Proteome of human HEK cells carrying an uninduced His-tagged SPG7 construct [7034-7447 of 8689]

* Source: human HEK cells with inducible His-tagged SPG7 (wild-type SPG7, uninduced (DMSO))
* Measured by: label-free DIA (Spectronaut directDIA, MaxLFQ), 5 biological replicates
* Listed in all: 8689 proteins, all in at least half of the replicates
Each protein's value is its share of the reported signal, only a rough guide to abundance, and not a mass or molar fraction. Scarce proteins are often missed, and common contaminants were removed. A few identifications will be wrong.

rank	gene	accession	amount (ppm)
7034	SKI	P12755	2.4
7035	FAM210A	Q96ND0	2.4
7036	SUCO	Q9UBS9	2.4
7037	SPINT1	O43278	2.4
7038	MKNK2	Q9HBH9	2.4
7039	MED22	Q15528	2.4
7040	ZSCAN29	Q8IWY8	2.4
7041	MCUR1	Q96AQ8	2.4
7042	CLCN3	P51790	2.4
7043	TUBGCP5	Q96RT8	2.4
7044	NELL2	Q99435	2.4
7045	STK35	Q8TDR2	2.4
7046	B4GALT3	O60512	2.4
7047	ASB7	Q9H672	2.4
7048	MCOLN2	Q8IZK6	2.4
7049	TXNDC11	Q6PKC3	2.3
7050	PTPRS	Q13332	2.3
7051	ZNF66	Q6ZN08	2.3
7052	DPH6	Q7L8W6	2.3
7053	PLEKHA6	Q9Y2H5	2.3
7054	LONRF3	Q496Y0	2.3
7055	CORO2B	Q9UQ03	2.3
7056	TRAPPC6A	O75865	2.3
7057	YAE1	Q9NRH1	2.3
7058	METTL17	Q9H7H0	2.3
7059	COLGALT2	Q8IYK4	2.3
7060	RNF146	Q9NTX7	2.3
7061	FAM83G	A6ND36	2.3
7062	SKAP2	O75563	2.3
7063	KDM4C	Q9H3R0	2.3
7064	KCTD18	Q6PI47	2.3
7065	EDEM1	Q92611	2.3
7066	PEDS1	A5PLL7	2.3
7067	ZNF276	Q8N554	2.3
7068	CHFR	Q96EP1	2.3
7069	PPL	O60437	2.3
7070	FLT4	P35916	2.3
7071	LIFR	P42702	2.3
7072	HOXB6	P17509	2.3
7073	TBC1D9	Q6ZT07	2.3
7074	FUZ	Q9BT04	2.3
7075	ACAP3	Q96P50	2.3
7076	PRR36	Q9H6K5	2.3
7077	LARGE2	Q8N3Y3	2.3
7078	POGLUT3	Q7Z4H8	2.3
7079	CARD10	Q9BWT7	2.3
7080	AASDH	Q4L235	2.3
7081	MVP	Q14764	2.3
7082	CACNB3	P54284	2.3
7083	LGR4	Q9BXB1	2.3
7084	MAPKAPK5	Q8IW41	2.3
7085	CCNA2	P20248	2.3
7086	USP30	Q70CQ3	2.3
7087	RHOB	P62745	2.3
7088	ODF2L	Q9ULJ1	2.3
7089	NOVA2	Q9UNW9	2.3
7090	RAB11FIP2	Q7L804	2.3
7091	KSR1	Q8IVT5	2.3
7092	G2E3	Q7L622	2.3
7093	AGAP1	Q9UPQ3	2.3
7094	MOB3A	Q96BX8	2.3
7095	FTL	P02792	2.3
7096	HECA	Q9UBI9	2.3
7097	DPF3	Q92784	2.3
7098	SHROOM3	Q8TF72	2.3
7099	KLHL7	Q8IXQ5	2.3
7100	MAP2K5	Q13163	2.3
7101	MELTF	P08582	2.3
7102	CPTP	Q5TA50	2.3
7103	DTNB	O60941	2.3
7104	ACAD8	Q9UKU7	2.3
7105	MYO19	Q96H55	2.3
7106	KPTN	Q9Y664	2.3
7107	MAPDA	Q6DHV7	2.3
7108	DZIP3	Q86Y13	2.3
7109	MLX	Q9UH92	2.3
7110	MEGF9	Q9H1U4	2.3
7111	ARMCX5	Q6P1M9	2.3
7112	CEP89	Q96ST8	2.3
7113	RFK	Q969G6	2.3
7114	TAF11	Q15544	2.2
7115	AP5S1	Q9NUS5	2.2
7116	FAM200A	Q8TCP9	2.2
7117	ZXDC	Q2QGD7	2.2
7118	ZFP14	Q9HCL3	2.2
7119	STK32C	Q86UX6	2.2
7120	TIGD2	Q4W5G0	2.2
7121	REPS2	Q8NFH8	2.2
7122	NAA80	Q93015	2.2
7123	LPAR1	Q92633	2.2
7124	PPP2R3C	Q969Q6	2.2
7125	APOBEC3B	Q9UH17	2.2
7126	HMGXB3	Q12766	2.2
7127	ANO5	Q75V66	2.2
7128	ZNF654	Q8IZM8	2.2
7129	PSMG4	Q5JS54	2.2
7130	HIF1AN	Q9NWT6	2.2
7131	SMPDL3A	Q92484	2.2
7132	DDX59	Q5T1V6	2.2
7133	EURL	Q9NYK6	2.2
7134	AHNAK2	Q8IVF2	2.2
7135	MCPH1	Q8NEM0	2.2
7136	TTC12	Q9H892	2.2
7137	VAT1L	Q9HCJ6	2.2
7138	PHYHD1	Q5SRE7	2.2
7139	LIMK1	P53667	2.2
7140	GORAB	Q5T7V8	2.2
7141	PRKCE	Q02156	2.2
7142	RAB19	A4D1S5	2.2
7143	FARP2	O94887	2.2
7144	MANEAL	Q5VSG8	2.2
7145	YDJC	A8MPS7	2.2
7146	METAP1D	Q6UB28	2.2
7147	BMPR2	Q13873	2.2
7148	ARHGEF40	Q8TER5	2.2
7149	ZC3H12A	Q5D1E8	2.2
7150	RMI1	Q9H9A7	2.2
7151	ATXN7L2	Q5T6C5	2.2
7152	MCM8	Q9UJA3	2.2
7153	LRIF1	Q5T3J3	2.2
7154	ZDHHC8	Q9ULC8	2.2
7155	TEP1	Q99973	2.2
7156	B3GALNT2	Q8NCR0	2.2
7157	SDC1	P18827	2.2
7158	XPNPEP3	Q9NQH7	2.2
7159	SULT2A1	Q06520	2.2
7160	ZNF568	Q3ZCX4	2.2
7161	HPGD	P15428	2.2
7162	GCDH	Q92947	2.2
7163	TFB1M	Q8WVM0	2.2
7164	ZNF585B	Q52M93	2.2
7165	TRPM7	Q96QT4	2.2
7166	ATN1	P54259	2.2
7167	RAB43	Q86YS6	2.2
7168	ATP8B2	P98198	2.2
7169	ZBTB48	P10074	2.2
7170	MED8	Q96G25	2.2
7171	FAM200C	Q8IZ13	2.2
7172	SETD6	Q8TBK2	2.2
7173	MPC2	O95563	2.2
7174	ATF5	Q9Y2D1	2.2
7175	METTL25	Q8N6Q8	2.2
7176	FANCL	Q9NW38	2.2
7177	PIGU	Q9H490	2.2
7178	PPM1E	Q8WY54	2.2
7179	BSN	Q9UPA5	2.2
7180	BRCA2	P51587	2.2
7181	RASAL1	O95294	2.2
7182	MTBP	Q96DY7	2.2
7183	ZBED3	Q96IU2	2.2
7184	NDUFA11	Q86Y39	2.2
7185	LIX1L	Q8IVB5	2.2
7186	NARS2	Q96I59	2.2
7187	ZNF100	Q8IYN0	2.2
7188	GALK2	Q01415	2.2
7189	SUSD5	O60279	2.2
7190	PLEKHH3	Q7Z736	2.2
7191	DLGAP4	Q9Y2H0	2.2
7192	LIAS	O43766	2.1
7193	PHC1	P78364	2.1
7194	IFT46	Q9NQC8	2.1
7195	BTBD1	Q9H0C5	2.1
7196	CRTC3	Q6UUV7	2.1
7197	CCN2	P29279	2.1
7198	AUNIP	Q9H7T9	2.1
7199	VASN	Q6EMK4	2.1
7200	SLC35C2	Q9NQQ7	2.1
7201	ZNF765	Q7L2R6	2.1
7202	AFF3	P51826	2.1
7203	TLX3	O43711	2.1
7204	PDE3B	Q13370	2.1
7205	DUSP11	O75319	2.1
7206	R3HCC1L	Q7Z5L2	2.1
7207	MAP3K6	O95382	2.1
7208	SULF2	Q8IWU5	2.1
7209	EMX1	Q04741	2.1
7210	DGKA	P23743	2.1
7211	PDZRN3	Q9UPQ7	2.1
7212	RSRP1	Q9BUV0	2.1
7213	LGR5	O75473	2.1
7214	DMRT3	Q9NQL9	2.1
7215	TSTD2	Q5T7W7	2.1
7216	HOOK2	Q96ED9	2.1
7217	USP31	Q70CQ4	2.1
7218	ERGIC2	Q96RQ1	2.1
7219	ARHGEF17	Q96PE2	2.1
7220	RUNX1T1	Q06455	2.1
7221	MRPS34	P82930	2.1
7222	IFFO1	Q0D2I5	2.1
7223	AMD1	P17707	2.1
7224	ADAM22	Q9P0K1	2.1
7225	TRMT2B	Q96GJ1	2.1
7226	EIF4EBP1	Q13541	2.1
7227	PALM	O75781	2.1
7228	PGAP4	Q9BRR3	2.1
7229	NRBP2	Q9NSY0	2.1
7230	TAF1D	Q9H5J8	2.1
7231	IPP	Q9Y573	2.1
7232	DECR2	Q9NUI1	2.1
7233	BMP7	P18075	2.1
7234	C9orf40	Q8IXQ3	2.1
7235	SETD5	Q9C0A6	2.1
7236	INO80B	Q9C086	2.1
7237	KCTD17	Q8N5Z5	2.1
7238	MTFR2	Q6P444	2.1
7239	EOLA1/EOLA2	Q8TE69	2.1
7240	ISOC2	Q96AB3	2.1
7241	WDFY2	Q96P53	2.1
7242	PCMTD1	Q96MG8	2.1
7243	SPRTN	Q9H040	2.1
7244	ZRSR2	Q15696	2.1
7245	H2BC26	Q8N257	2.1
7246	PGAP1	Q75T13	2.1
7247	MOCS1	Q9NZB8	2.1
7248	USP4	Q13107	2.1
7249	KIAA1586	Q9HCI6	2.1
7250	LRIG2	O94898	2.1
7251	PRR3	P79522	2.1
7252	FAM219B	Q5XKK7	2.1
7253	AP3S1	Q92572	2.1
7254	FAT1	Q14517	2.1
7255	CHST12	Q9NRB3	2.1
7256	ZNF445	P59923	2.1
7257	PLA2G6	O60733	2.1
7258	RAB11FIP3	O75154	2.1
7259	BTBD6	Q96KE9	2.1
7260	GRK3	P35626	2.1
7261	SSH3	Q8TE77	2
7262	CDK14	O94921	2
7263	EPHB1	P54762	2
7264	KATNBL1	Q9H079	2
7265	C11orf54	Q9H0W9	2
7266	HACE1	Q8IYU2	2
7267	NKX2-5	P52952	2
7268	NEDD9	Q14511	2
7269	CCDC77	Q9BR77	2
7270	MAGED1	Q9Y5V3	2
7271	FGFR2	P21802	2
7272	C6orf120	Q7Z4R8	2
7273	MTERF1	Q99551	2
7274	TMEM219	Q86XT9	2
7275	TULP3	O75386	2
7276	RGS7	P49802	2
7277	BEND4	Q6ZU67	2
7278	DEAF1	O75398	2
7279	AP5Z1	O43299	2
7280	PDE10A	Q9Y233	2
7281	TBP	P20226	2
7282	PGAP6	Q9HCN3	2
7283	CPE	P16870	2
7284	ZNF595	Q8IYB9	2
7285	CEP57	Q86XR8	2
7286	CCDC88C	Q9P219	2
7287	RPGR	Q92834	2
7288	SEMA6D	Q8NFY4	2
7289	MUL1	Q969V5	2
7290	HYI	Q5T013	2
7291	VKORC1	Q9BQB6	2
7292	MOCOS	Q96EN8	2
7293	STN1	Q9H668	2
7294	CNTNAP3	Q9BZ76	2
7295	LAMA3	Q16787	2
7296	TMEM74	Q96NL1	2
7297	ANKRD44	Q8N8A2	2
7298	GPN2	Q9H9Y4	2
7299	AGAP2	Q99490	2
7300	RNF181	Q9P0P0	2
7301	RIMS4	Q9H426	2
7302	HROB	Q8N3J3	2
7303	NATD1	Q8N6N6	2
7304	ZFTA	C9JLR9	2
7305	PXMP4	Q9Y6I8	2
7306	NUDT6	P53370	2
7307	PRMT2	P55345	2
7308	CUL9	Q8IWT3	2
7309	PUS10	Q3MIT2	2
7310	SMOC1	Q9H4F8	2
7311	UNC5B	Q8IZJ1	2
7312	CCDC137	Q6PK04	2
7313	LTBP4	Q8N2S1	2
7314	SLC15A4	Q8N697	2
7315	PITX2	Q99697	2
7316	GPSM2	P81274	2
7317	PEX26	Q7Z412	2
7318	ZNF526	Q8TF50	2
7319	SLC4A4	Q9Y6R1	2
7320	AZI2	Q9H6S1	2
7321	SYTL4	Q96C24	2
7322	PTPN3	P26045	2
7323	CD63	P08962	2
7324	FUT4	P22083	2
7325	TPST2	O60704	2
7326	NHLRC3	Q5JS37	2
7327	AJUBA	Q96IF1	2
7328	RBM18	Q96H35	2
7329	RAD51D	O75771	2
7330	RASEF	Q8IZ41	1.9
7331	EEF1AKMT1	Q8WVE0	1.9
7332	REXO5	Q96IC2	1.9
7333	ZNF12	P17014	1.9
7334	DNAH14	Q0VDD8	1.9
7335	SANBR	Q6NSI8	1.9
7336	DLAT	P10515	1.9
7337	ZNF91	Q05481	1.9
7338	ZDHHC9	Q9Y397	1.9
7339	MCTP2	Q6DN12	1.9
7340	CEP63	Q96MT8	1.9
7341	NKD2	Q969F2	1.9
7342	NAXD	Q8IW45	1.9
7343	PRRT3	Q5FWE3	1.9
7344	TMEM223	A0PJW6	1.9
7345	PLEKHA2	Q9HB19	1.9
7346	ANKRD39	Q53RE8	1.9
7347	PIGB	Q92521	1.9
7348	CCHCR1	Q8TD31	1.9
7349	STING1	Q86WV6	1.9
7350	LYPLA2	O95372	1.9
7351	CREBZF	Q9NS37	1.9
7352	CREB5	Q02930	1.9
7353	ZCCHC14	Q8WYQ9	1.9
7354	TRMT10A	Q8TBZ6	1.9
7355	ZNF432	O94892	1.9
7356	CASP8AP2	Q9UKL3	1.9
7357	SOWAHA	Q2M3V2	1.9
7358	CBY1	Q9Y3M2	1.9
7359	CIC	Q96RK0	1.9
7360	CLUAP1	Q96AJ1	1.9
7361	TMEM62	Q0P6H9	1.9
7362	LRP5	O75197	1.9
7363	TRAIP	Q9BWF2	1.9
7364	ZNF337	Q9Y3M9	1.9
7365	TBC1D8B	Q0IIM8	1.9
7366	RTN4RL2	Q86UN3	1.9
7367	ZNF410	Q86VK4	1.9
7368	KAZN	Q674X7	1.9
7369	CHSY1	Q86X52	1.9
7370	PAX6	P26367	1.9
7371	GATAD1	Q8WUU5	1.9
7372	TCF7L2	Q9NQB0	1.9
7373	KLHL42	Q9P2K6	1.9
7374	ERVK3-1	B3KNS4	1.9
7375	SLC1A4	P43007	1.9
7376	TANK	Q92844	1.9
7377	ZNF721	Q8TF20	1.9
7378	ZNF417	Q8TAU3	1.9
7379	GPATCH3	Q96I76	1.9
7380	HES1	Q14469	1.9
7381	ZNF845	Q96IR2	1.9
7382	PRR5	P85299	1.9
7383	WDR90	Q96KV7	1.9
7384	EIPR1	Q53HC9	1.9
7385	ANOS1	P23352	1.9
7386	GNPTG	Q9UJJ9	1.9
7387	ORC6	Q9Y5N6	1.9
7388	HERC3	Q15034	1.9
7389	PKP1	Q13835	1.8
7390	DEPTOR	Q8TB45	1.8
7391	DCAF10	Q5QP82	1.8
7392	SSH2	Q76I76	1.8
7393	ZNF324	O75467	1.8
7394	TCEAL1	Q15170	1.8
7395	GATC	O43716	1.8
7396	ATRN	O75882	1.8
7397	EXPH5	Q8NEV8	1.8
7398	ZNF430	Q9H8G1	1.8
7399	ROR2	Q01974	1.8
7400	LRRC14	Q15048	1.8
7401	KIFC3	Q9BVG8	1.8
7402	CSPG4	Q6UVK1	1.8
7403	ZNF16	P17020	1.8
7404	LAMA5	O15230	1.8
7405	HERC6	Q8IVU3	1.8
7406	XYLB	O75191	1.8
7407	STX17	P56962	1.8
7408	ZSWIM9	Q86XI8	1.8
7409	APOBEC3C	Q9NRW3	1.8
7410	ARHGAP32	A7KAX9	1.8
7411	CHMP2A	O43633	1.8
7412	ANKH	Q9HCJ1	1.8
7413	ZFP64	Q9NTW7	1.8
7414	ZBTB8A	Q96BR9	1.8
7415	NET1	Q7Z628	1.8
7416	CEP72	Q9P209	1.8
7417	RUNX1	Q01196	1.8
7418	NYNRIN	Q9P2P1	1.8
7419	ZNF22	P17026	1.8
7420	NUDT12	Q9BQG2	1.8
7421	SLC7A5	Q01650	1.8
7422	ASXL1	Q8IXJ9	1.8
7423	HSPBAP1	Q96EW2	1.8
7424	TRAPPC6B	Q86SZ2	1.8
7425	GPANK1	O95872	1.8
7426	WDTC1	Q8N5D0	1.8
7427	ELL2	O00472	1.8
7428	BMPR1A	P36894	1.8
7429	NEIL3	Q8TAT5	1.8
7430	GMIP	Q9P107	1.8
7431	STYXL1	Q9Y6J8	1.8
7432	CRELD1	Q96HD1	1.8
7433	SOS2	Q07890	1.8
7434	CPSF4	O95639	1.8
7435	SPTB	P11277	1.8
7436	ABHD3	Q8WU67	1.8
7437	PRDX5	P30044	1.8
7438	HOXC6	P09630	1.8
7439	SCAND3	Q6R2W3	1.8
7440	GINM1	Q9NU53	1.8
7441	SUPT20H	Q8NEM7	1.8
7442	FASTK	Q14296	1.8
7443	ZNF263	O14978	1.8
7444	ATG4D	Q86TL0	1.8
7445	TMEM98	Q9Y2Y6	1.8
7446	NPHP1	O15259	1.8
7447	MAML1	Q92585	1.8